## PSMA1 (Proteasome subunit alpha type-1), Gallus gallus [O42265]

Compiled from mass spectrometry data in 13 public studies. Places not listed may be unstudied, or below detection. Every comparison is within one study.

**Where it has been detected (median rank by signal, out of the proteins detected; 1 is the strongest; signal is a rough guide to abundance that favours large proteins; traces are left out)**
- chondrogenic micromass culture	#250 of 5900 (1 study)
- DF-1 cells	#200 of 2800 (1 study)
- DF-1 cells (Gallus gallus with Infectious bursal disease virus)	#220 of 2900 (1 study)
- brain	#320 of 6300 (1 study)
- skeletal muscle	#140 of 1000 (1 study)
- liver	#290 of 3300 (2 studies, 210 to 370)
- DT40 cells	#440 of 5100 (2 studies, 420 to 460)
- midbrain	#570 of 5800 (1 study)
- embryonic fibroblasts	#410 of 2300 (1 study)
- upper beak epithelium	#340 of 1500 (1 study)
- breast muscle	#360 of 1300 (1 study)
- egg tooth	#380 of 1400 (1 study)
- bursa of Fabricius (Gallus gallus with Reticuloendotheliosis virus)	#850 of 5600 (1 study)

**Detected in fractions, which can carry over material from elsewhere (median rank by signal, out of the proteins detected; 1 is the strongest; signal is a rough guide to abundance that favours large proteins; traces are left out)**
- pectoralis major muscle, sarcoplasmic reticulum	#400 of 1700 (1 study)
- DT40 cells, chromatin	#1000 of 4200 (1 study)

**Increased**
- day 15 vs day 1 of chondrogenic culture — chondrogenic micromass cultures from chicken embryonic limb bud chondroprogenitor cells — 1.5-fold (n=3)

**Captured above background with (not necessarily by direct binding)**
- anti-GFP pull-down of PCM1-GFP vs IgG control pull-down, in CEP152 knockout cells — pull-downs of centriolar satellites from sucrose gradient fractions of chicken CEP152 knockout DT40 cells expressing PCM1-GFP — quantified only in anti-GFP PCM1 (n=3)